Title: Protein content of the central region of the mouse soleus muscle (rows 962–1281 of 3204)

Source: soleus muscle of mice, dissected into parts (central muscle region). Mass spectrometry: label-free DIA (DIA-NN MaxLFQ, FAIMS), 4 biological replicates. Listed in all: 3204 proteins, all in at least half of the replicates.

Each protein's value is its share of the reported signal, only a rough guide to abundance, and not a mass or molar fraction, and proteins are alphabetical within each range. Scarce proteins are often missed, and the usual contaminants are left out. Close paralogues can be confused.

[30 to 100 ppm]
- Aars1, Alanine--tRNA ligase, cytoplasmic [Q8BGQ7]
- Abcd1, ATP-binding cassette sub-family D member 1 [P48410]
- Ablim2, Actin-binding LIM protein 2 [Q8BL65]
- Acad10, Acyl-CoA dehydrogenase family member 10 [Q8K370]
- Aco1, Cytoplasmic aconitate hydratase [P28271]
- Acp6, Lysophosphatidic acid phosphatase type 6 [Q8BP40]
- Afdn, Afadin [Q9QZQ1]
- Akap1, A-kinase anchor protein 1, mitochondrial [O08715]
- Akr1a1, Aldo-keto reductase family 1 member A1 [Q9JII6]
- Akr1e2, 1,5-anhydro-D-fructose reductase [Q9DCT1]
- Aldh5a1, Succinate-semialdehyde dehydrogenase, mitochondrial [Q8BWF0]
- Alyref, THO complex subunit 4 [O08583]
- Amacr, Alpha-methylacyl-CoA racemase [O09174]
- Ambp, Protein AMBP [Q07456]
- Ampd3, AMP deaminase 3 [O08739]
- Ank3, Ankyrin-3 [G5E8K5]
- Anxa7, Annexin A7 [Q07076]
- Ap2b1, AP-2 complex subunit beta [Q9DBG3]
- Apmap, Adipocyte plasma membrane-associated protein [Q9D7N9]
- Arcn1, Coatomer subunit delta [Q5XJY5]
- Arfgap2, ADP-ribosylation factor GTPase-activating protein 2 [Q99K28]
- Arglu1, Arginine and glutamate-rich protein 1 [Q3UL36]
- Arpc5, Actin-related protein 2/3 complex subunit 5 [Q9CPW4]
- Atad3a, ATPase family AAA domain-containing protein 3A [Q925I1]
- Atp6v1a, V-type proton ATPase catalytic subunit A [P50516]
- Atp6v1g1, V-type proton ATPase subunit G 1 [Q9CR51]
- Bckdha, 2-oxoisovalerate dehydrogenase subunit alpha, mitochondrial [P50136]
- Bcl2l13, Bcl-2-like protein 13 [P59017]
- Blmh, Bleomycin hydrolase [Q8R016]
- Blvra, Biliverdin reductase A [Q9CY64]
- Bnip3, BCL2/adenovirus E1B 19 kDa protein-interacting protein 3 [O55003]
- Bola1, BolA-like protein 1 [Q9D8S9]
- Bpnt1, 3'(2'),5'-bisphosphate nucleotidase 1 [Q9Z0S1]
- Bzw1, eIF5-mimic protein 2 [Q9CQC6]
- C1qbp, Complement component 1 Q subcomponent-binding protein, mitochondrial [O35658]
- Cab39l, Calcium-binding protein 39-like [Q9DB16]
- Cand1, Cullin-associated NEDD8-dissociated protein 1 [Q6ZQ38]
- Cand2, Cullin-associated NEDD8-dissociated protein 2 [Q6ZQ73]
- Cap1, Adenylyl cyclase-associated protein 1 [P40124]
- Carhsp1, Calcium-regulated heat stable protein 1 [Q9CR86]
- Cars1, Cysteine--tRNA ligase, cytoplasmic [Q9ER72]
- Cav1, Caveolin-1 [P49817]
- Cbr2, Carbonyl reductase [NADPH] 2 [P08074]
- Cbr4, 3-oxoacyl-[acyl-carrier-protein] reductase [Q91VT4]
- Cbx3, Chromobox protein homolog 3 [P23198]
- Ccdc25, Coiled-coil domain-containing protein 25 [Q78PG9]
- Ccdc47, PAT complex subunit CCDC47 [Q9D024]
- Ccdc90b, Coiled-coil domain-containing protein 90B, mitochondrial [Q8C3X2]
- Ccs, Copper chaperone for superoxide dismutase [Q9WU84]
- Cd200, OX-2 membrane glycoprotein [O54901]
- Cdh5, Cadherin-5 [P55284]
- Cdk5, Cyclin-dependent kinase 5 [P49615]
- Cdv3, Protein CDV3 [Q4VAA2]
- Cenpv, Centromere protein V [Q9CXS4]
- Ces1d, Carboxylesterase 1D [Q8VCT4]
- Ciapin1, Anamorsin [Q8WTY4]
- Cirbp, Cold-inducible RNA-binding protein [P60824]
- Cisd3, CDGSH iron-sulfur domain-containing protein 3, mitochondrial [B1AR13]
- Clpb, Mitochondrial disaggregase [Q60649]
- Cnn1, Calponin-1 [Q08091]
- Coa3, Cytochrome c oxidase assembly factor 3 homolog, mitochondrial [Q9D2R6]
- Coa7, Cytochrome c oxidase assembly factor 7 [Q921H9]
- Cobl, Protein cordon-bleu [Q5NBX1]
- Col5a1, Collagen alpha-1(V) chain [O88207]
- Copa, Coatomer subunit alpha [Q8CIE6]
- Cops3, COP9 signalosome complex subunit 3 [O88543]
- Cops5, COP9 signalosome complex subunit 5 [O35864]
- Coq5, 2-methoxy-6-polyprenyl-1,4-benzoquinol methylase, mitochondrial [Q9CXI0]
- Coq7, NADPH-dependent 3-demethoxyubiquinone 3-hydroxylase, mitochondrial [P97478]
- Cotl1, Coactosin-like protein [Q9CQI6]
- Cox6a2, Cytochrome c oxidase subunit 6A2, mitochondrial [P43023]
- Cp, Ceruloplasmin [Q61147]
- Csde1, Cold shock domain-containing protein E1 [Q91W50]
- Cse1l, Exportin-2 [Q9ERK4]
- Csnk1a1, Casein kinase I isoform alpha [Q8BK63]
- Csnk2b, Casein kinase II subunit beta [P67871]
- Cstb, Cystatin-B [Q62426]
- Cyb5a, Cytochrome b5 [P56395]
- Dctn1, Dynactin subunit 1 [O08788]
- Ddx39b, Spliceosome RNA helicase Ddx39b [Q9Z1N5]
- Dhdh, Trans-1,2-dihydrobenzene-1,2-diol dehydrogenase [Q9DBB8]
- Dnah2, Dynein axonemal heavy chain 2 [P0C6F1]
- Dnaja3, DnaJ homolog subfamily A member 3, mitochondrial [Q99M87]
- Dnajb5, DnaJ homolog subfamily B member 5 [O89114]
- Dnajc11, DnaJ homolog subfamily C member 11 [Q5U458]
- Dysf, Dysferlin [Q9ESD7]
- E0CYV9, Uncharacterized protein C4orf54 homolog
- Ecpas, Proteasome adapter and scaffold protein ECM29 [Q6PDI5]
- Edf1, Endothelial differentiation-related factor 1 [Q9JMG1]
- Eea1, Early endosome antigen 1 [Q8BL66]
- Ehbp1l1, EH domain-binding protein 1-like protein 1 [Q99MS7]
- Ehd1, EH domain-containing protein 1 [Q9WVK4]
- Eif2a, Eukaryotic translation initiation factor 2A [Q8BJW6]
- Eif3c, Eukaryotic translation initiation factor 3 subunit C [Q8R1B4]
- Eif3d, Eukaryotic translation initiation factor 3 subunit D [O70194]
- Eif3e, Eukaryotic translation initiation factor 3 subunit E [P60229]
- Eif3g, Eukaryotic translation initiation factor 3 subunit G [Q9Z1D1]
- Eif5, Eukaryotic translation initiation factor 5 [P59325]
- Elavl1, ELAV-like protein 1 [P70372]
- Eloc, Elongin-C [P83940]
- Eml1, Echinoderm microtubule-associated protein-like 1 [Q05BC3]
- Eno2, Gamma-enolase [P17183]
- Erp29, Endoplasmic reticulum resident protein 29 [P57759]
- Esd, S-formylglutathione hydrolase [Q9R0P3]
- Fah, Fumarylacetoacetase [P35505]
- Fam162a, Protein FAM162A [Q9D6U8]
- Fbxo40, F-box only protein 40 [P62932]
- Fbxw10, F-box/WD repeat-containing protein 10 [Q5SUS0]
- Fkbp1a, Peptidyl-prolyl cis-trans isomerase FKBP1A [P26883]
- Fubp1, Far upstream element-binding protein 1 [Q91WJ8]
- Fxyd1, Phospholemman [Q9Z239]
- Fyttd1, UAP56-interacting factor [Q91Z49]
- Gc, Vitamin D-binding protein [P21614]
- Gmppb, Mannose-1-phosphate guanylyltransferase catalytic subunit beta [Q8BTZ7]
- Gmps, GMP synthase [glutamine-hydrolyzing] [Q3THK7]
- Gpd1l, Glycerol-3-phosphate dehydrogenase 1-like protein [Q3ULJ0]
- Gpd2, Glycerol-3-phosphate dehydrogenase, mitochondrial [Q64521]
- Gps1, COP9 signalosome complex subunit 1 [Q99LD4]
- Gpx4, Phospholipid hydroperoxide glutathione peroxidase GPX4 [O70325]
- Gstm5, Glutathione S-transferase Mu 5 [P48774]
- Gstm7, Glutathione S-transferase Mu 7 [Q80W21]
- Gstt1, Glutathione S-transferase theta-1 [Q64471]
- Hint1, Adenosine 5'-monophosphoramidase HINT1 [P70349]
- Hmbs, Porphobilinogen deaminase [P22907]
- Hmgcl, Hydroxymethylglutaryl-CoA lyase, mitochondrial [P38060]
- Hmgn2, Non-histone chromosomal protein HMG-17 [P09602]
- Hnrnpa0, Heterogeneous nuclear ribonucleoprotein A0 [Q9CX86]
- Hnrnpa1, Heterogeneous nuclear ribonucleoprotein A1 [P49312]
- Hnrnpm, Heterogeneous nuclear ribonucleoprotein M [Q9D0E1]
- Homer1, Homer protein homolog 1 [Q9Z2Y3]
- Hrg, Histidine-rich glycoprotein [Q9ESB3]
- Hspg2, Basement membrane-specific heparan sulfate proteoglycan core protein [Q05793]
- Il1rap, Interleukin-1 receptor accessory protein [Q61730]
- Impdh2, Inosine-5'-monophosphate dehydrogenase 2 [P24547]
- Kif5b, Kinesin-1 heavy chain [Q61768]
- Klc2, Kinesin light chain 2 [O88448]
- Ktn1, Kinectin [Q61595]
- Kyat1, Kynurenine--oxoglutarate transaminase 1 [Q8BTY1]
- Lama4, Laminin subunit alpha-4 [P97927]
- Lamp2, Lysosome-associated membrane glycoprotein 2 [P17047]
- Lancl2, LanC-like protein 2 [Q9JJK2]
- Larp1, La-related protein 1 [Q6ZQ58]
- Lars1, Leucine--tRNA ligase, cytoplasmic [Q8BMJ2]
- Lman2, Vesicular integral-membrane protein VIP36 [Q9DBH5]
- Lrpap1, Alpha-2-macroglobulin receptor-associated protein [P55302]
- Lta4h, Leukotriene A-4 hydrolase [P24527]
- Lyrm4, LYR motif-containing protein 4 [Q8K215]
- Maob, Amine oxidase [flavin-containing] B [Q8BW75]
- Mapk3, Mitogen-activated protein kinase 3 [Q63844]
- Mat2a, S-adenosylmethionine synthase isoform type-2 [Q3THS6]
- Mbnl2/Mbnl1, Muscleblind-like protein 2 [Q8C181]
- Mccc1, Methylcrotonoyl-CoA carboxylase subunit alpha, mitochondrial [Q99MR8]
- Mcpt4, Mast cell protease 4 [P21812]
- Mcts1, Malignant T-cell-amplified sequence 1 [Q9DB27]
- Me3, NADP-dependent malic enzyme, mitochondrial [Q8BMF3]
- Mif, Macrophage migration inhibitory factor [P34884]
- Mix23, Protein MIX23 [Q8R3Q6]
- Mpc2, Mitochondrial pyruvate carrier 2 [Q9D023]
- Mpi, Mannose-6-phosphate isomerase [Q924M7]
- Mrpl12, Large ribosomal subunit protein bL12m [Q9DB15]
- Mrpl24, Large ribosomal subunit protein uL24m [Q9CQ06]
- Mrpl3, Large ribosomal subunit protein uL3m [Q99N95]
- Mrps22, Small ribosomal subunit protein mS22 [Q9CXW2]
- Mrps5, Small ribosomal subunit protein uS5m [Q99N87]
- Msra, Mitochondrial peptide methionine sulfoxide reductase [Q9D6Y7]
- Msrb2, Methionine-R-sulfoxide reductase B2, mitochondrial [Q78J03]
- Msrb3, Methionine-R-sulfoxide reductase B3, mitochondrial [Q8BU85]
- Mtarc2, Mitochondrial amidoxime reducing component 2 [Q922Q1]
- Mtdh, Protein LYRIC [Q80WJ7]
- Mtpap, Poly(A) RNA polymerase, mitochondrial [Q9D0D3]
- Mtx2, Metaxin-2 [O88441]
- Mycbp, c-Myc-binding protein [Q9EQS3]
- Myh10, Myosin-10 [Q61879]
- Myh14, Myosin-14 [Q6URW6]
- Myoc, Myocilin [O70624]
- Myoz3, Myozenin-3 [Q8R4E4]
- Napa, Alpha-soluble NSF attachment protein [Q9DB05]
- Ndufaf1, Complex I intermediate-associated protein 30, mitochondrial [Q9CWX2]
- Ndufaf4, NADH dehydrogenase [ubiquinone] 1 alpha subcomplex assembly factor 4 [Q9D1H6]
- Ndufb6, NADH dehydrogenase [ubiquinone] 1 beta subcomplex subunit 6 [Q3UIU2]
- Ndufs7, NADH dehydrogenase [ubiquinone] iron-sulfur protein 7, mitochondrial [Q9DC70]
- Nedd4, E3 ubiquitin-protein ligase NEDD4 [P46935]
- Nefl, Neurofilament light polypeptide [P08551]
- Nenf, Neudesin [Q9CQ45]
- Nf2, Merlin [P46662]
- Nfs1, Cysteine desulfurase [Q9Z1J3]
- Nmt1, Glycylpeptide N-tetradecanoyltransferase 1 [O70310]
- Nom1, Nucleolar MIF4G domain-containing protein 1 [Q3UFM5]
- Nploc4, Nuclear protein localization protein 4 homolog [P60670]
- Nt5dc3, 5'-nucleotidase domain-containing protein 3 [Q3UHB1]
- Ociad1, OCIA domain-containing protein 1 [Q9CRD0]
- Ogfr, Opioid growth factor receptor [Q99PG2]
- Ola1, Obg-like ATPase 1 [Q9CZ30]
- Osbp, Oxysterol-binding protein 1 [Q3B7Z2]
- Pacsin2, Protein kinase C and casein kinase substrate in neurons protein 2 [Q9WVE8]
- Paics, Bifunctional phosphoribosylaminoimidazole carboxylase/phosphoribosylaminoimidazole succinocarboxamide synthetase [Q9DCL9]
- Palld, Palladin [Q9ET54]
- Parvb, Beta-parvin [Q9ES46]
- Pcbp2, Poly(rC)-binding protein 2 [Q61990]
- Pcmtd1, Protein-L-isoaspartate O-methyltransferase domain-containing protein 1 [P59913]
- Pcnp, PEST proteolytic signal-containing nuclear protein [Q6P8I4]
- Pcyt1a, Choline-phosphate cytidylyltransferase A [P49586]
- Pdia4, Protein disulfide-isomerase A4 [P08003]
- Pdk4, [Pyruvate dehydrogenase (acetyl-transferring)] kinase isozyme 4, mitochondrial [O70571]
- Pdpr, Pyruvate dehydrogenase phosphatase regulatory subunit, mitochondrial [Q7TSQ8]
- Pfas, Phosphoribosylformylglycinamidine synthase [Q5SUR0]
- Pfdn2, Prefoldin subunit 2 [O70591]
- Pgm5, Phosphoglucomutase-like protein 5 [Q8BZF8]
- Pgp, Glycerol-3-phosphate phosphatase [Q8CHP8]
- Phka1, Phosphorylase b kinase regulatory subunit alpha, skeletal muscle isoform [P18826]
- Phykpl, 5-phosphohydroxy-L-lysine phospho-lyase [Q8R1K4]
- Picalm, Phosphatidylinositol-binding clathrin assembly protein [Q7M6Y3]
- Plin3, Perilipin-3 [Q9DBG5]
- Pm20d2, Xaa-Arg dipeptidase [A3KG59]
- Pmm2, Phosphomannomutase 2 [Q9Z2M7]
- Ppa2, Inorganic pyrophosphatase 2, mitochondrial [Q91VM9]
- Ppm1a, Protein phosphatase 1A [P49443]
- Ppp1ca, Serine/threonine-protein phosphatase PP1-alpha catalytic subunit [P62137]
- Ppp2cb/Ppp2ca, Serine/threonine-protein phosphatase 2A catalytic subunit beta isoform [P62715]
- Ppp2r5a, Serine/threonine-protein phosphatase 2A 56 kDa regulatory subunit alpha isoform [Q6PD03]
- Ppp2r5e, Serine/threonine-protein phosphatase 2A 56 kDa regulatory subunit epsilon isoform [Q61151]
- Ppp3ca, Protein phosphatase 3 catalytic subunit alpha [P63328]
- Ppp5c, Serine/threonine-protein phosphatase 5 [Q60676]
- Prkaca, cAMP-dependent protein kinase catalytic subunit alpha [P05132]
- Prkar1a, cAMP-dependent protein kinase type I-alpha regulatory subunit [Q9DBC7]
- Prkcsh, Glucosidase 2 subunit beta [O08795]
- Prpf19, Pre-mRNA-processing factor 19 [Q99KP6]
- Prrc1, Protein PRRC1 [Q3UPH1]
- Prrc2a, Protein PRRC2A [Q7TSC1]
- Prune1, Exopolyphosphatase PRUNE1 [Q8BIW1]
- Prx, Periaxin [O55103]
- Psma5, Proteasome subunit alpha type-5 [Q9Z2U1]
- Psmc2, 26S proteasome regulatory subunit 7 [P46471]
- Psmc6, 26S proteasome regulatory subunit 10B [P62334]
- Psmd12, 26S proteasome non-ATPase regulatory subunit 12 [Q9D8W5]
- Psmd13, 26S proteasome non-ATPase regulatory subunit 13 [Q9WVJ2]
- Psmd2, 26S proteasome non-ATPase regulatory subunit 2 [Q8VDM4]
- Psme2, Proteasome activator complex subunit 2 [P97372]
- Ptbp1, Polypyrimidine tract-binding protein 1 [P17225]
- Rab12, Ras-related protein Rab-12 [P35283]
- Rab18, Ras-related protein Rab-18 [P35293]
- Rab35, Ras-related protein Rab-35 [Q6PHN9]
- Rabggta, Geranylgeranyl transferase type-2 subunit alpha [Q9JHK4]
- Rack1, Small ribosomal subunit protein RACK1 [P68040]
- Rars1, Arginine--tRNA ligase, cytoplasmic [Q9D0I9]
- Recql4, ATP-dependent DNA helicase Q4 [Q75NR7]
- Rida, 2-iminobutanoate/2-iminopropanoate deaminase [P52760]
- Rpl10a, Large ribosomal subunit protein uL1 [P53026]
- Rpl8, Large ribosomal subunit protein uL2 [P62918]
- Rps15a, Small ribosomal subunit protein uS8 [P62245]
- Rps6, Small ribosomal subunit protein eS6 [P62754]
- Rrbp1, Ribosome-binding protein 1 [Q99PL5]
- RTRAF, RNA transcription, translation and transport factor protein [Q9CQE8]
- Samm50, Sorting and assembly machinery component 50 homolog [Q8BGH2]
- Scfd1, Sec1 family domain-containing protein 1 [Q8BRF7]
- Scrn3, Secernin-3 [Q3TMH2]
- Sec31b, Protein transport protein Sec31B [Q3TZ89]
- Sec61b, Protein transport protein Sec61 subunit beta [Q9CQS8]
- Septin2, Septin-2 [P42208]
- Septin7, Septin-7 [O55131]
- Serpina1a/Serpina1c, Alpha-1-antitrypsin 1-1 [P07758]
- Serpinb1a, Leukocyte elastase inhibitor A [Q9D154]
- Serpinf2, Alpha-2-antiplasmin [Q61247]
- Sfpq, Splicing factor, proline- and glutamine-rich [Q8VIJ6]
- Sgcb, Beta-sarcoglycan [P82349]
- Sh3glb1, Endophilin-B1 [Q9JK48]
- Sirt5, NAD-dependent protein deacylase sirtuin-5, mitochondrial [Q8K2C6]
- Slc25a20, Mitochondrial carnitine/acylcarnitine carrier protein [Q9Z2Z6]
- Slc25a22, Mitochondrial glutamate carrier 1 [Q9D6M3]
- Slc41a3, Solute carrier family 41 member 3 [Q921R8]
- Slc4a1, Band 3 anion transport protein [P04919]
- Sms, Spermine synthase [P97355]
- Smtn, Smoothelin [Q921U8]
- Snd1, Staphylococcal nuclease domain-containing protein 1 [Q78PY7]
- Snx5, Sorting nexin-5 [Q9D8U8]
- Sorbs1, Sorbin and SH3 domain-containing protein 1 [Q62417]
- Sord, Sorbitol dehydrogenase [Q64442]
- Spag9, C-Jun-amino-terminal kinase-interacting protein 4 [Q58A65]
- Spart, Spartin [Q8R1X6]
- Spta1, Spectrin alpha chain, erythrocytic 1 [P08032]
- Srsf4, Serine/arginine-rich splicing factor 4 [Q8VE97]
- Stat3, Signal transducer and activator of transcription 3 [P42227]
- Strap, Serine-threonine kinase receptor-associated protein [Q9Z1Z2]
- Stx12, Syntaxin-12 [Q9ER00]
- Sugt1, Protein SGT1 homolog [Q9CX34]
- Sumo1, Small ubiquitin-related modifier 1 [P63166]
- Surf4, Surfeit locus protein 4 [Q64310]
- Syt1, Synaptotagmin-1 [P46096]
- Tardbp, TAR DNA-binding protein 43 [Q921F2]
- Tars1, Threonine--tRNA ligase 1, cytoplasmic [Q9D0R2]
- Tatdn1, Deoxyribonuclease TATDN1 [Q6P8M1]
- Tbca, Tubulin-specific chaperone A [P48428]
- Tgfbi, Transforming growth factor-beta-induced protein ig-h3 [P82198]
- Tmem126a, Transmembrane protein 126A [Q9D8Y1]
- Tmem65, Transmembrane protein 65 [Q4VAE3]
- Tmod3, Tropomodulin-3 [Q9JHJ0]
- Tns3, Tensin-3 [Q5SSZ5]
- Tor1aip1, Torsin-1A-interacting protein 1 [Q921T2]
- Tpp2, Tripeptidyl-peptidase 2 [Q64514]
- Trim54, Tripartite motif-containing protein 54 [Q9ERP3]
- Tsfm, Elongation factor Ts, mitochondrial [Q9CZR8]
- Tuba1b/Tuba1a/Tuba1c, Tubulin alpha-1B chain [P05213]
- Tubb5, Tubulin beta-5 chain [P99024]
- Tubgcp3, Gamma-tubulin complex component 3 [P58854]
- Txndc12, Thioredoxin domain-containing protein 12 [Q9CQU0]
- Txndc5, Thioredoxin domain-containing protein 5 [Q91W90]
- Txnrd1, Thioredoxin reductase 1, cytoplasmic [Q9JMH6]
- Uba3, NEDD8-activating enzyme E1 catalytic subunit [Q8C878]
- Ube2v2, Ubiquitin-conjugating enzyme E2 variant 2 [Q9D2M8]
- Ubxn1, UBX domain-containing protein 1 [Q922Y1]
- Uchl3, Ubiquitin carboxyl-terminal hydrolase isozyme L3 [Q9JKB1]
- Uggt1, UDP-glucose:glycoprotein glucosyltransferase 1 [Q6P5E4]
- Usp47, Ubiquitin carboxyl-terminal hydrolase 47 [Q8BY87]
- Vcan, Versican core protein [Q62059]
- Vps13c, Intermembrane lipid transfer protein VPS13C [Q8BX70]
- Vps35, Vacuolar protein sorting-associated protein 35 [Q9EQH3]
- Wfs1, Wolframin [P56695]
- Xdh, Xanthine dehydrogenase/oxidase [Q00519]
- Ywhab, 14-3-3 protein beta/alpha [Q9CQV8]
- Ywhaz, 14-3-3 protein zeta/delta [P63101]